NCU01585 Ubiquitin-like domain-containing protein in Neurospora crassa [Q7RXG4]

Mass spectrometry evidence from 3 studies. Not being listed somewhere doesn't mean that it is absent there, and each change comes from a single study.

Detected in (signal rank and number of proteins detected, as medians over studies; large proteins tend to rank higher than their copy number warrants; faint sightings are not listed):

• cultured cells [no. 1700 of 3200 (2 studies, 1600 to 1800)]
• conidia [no. 1900 of 3600 (1 study)]
• mycelium [no. 2100 of 3600 (1 study)]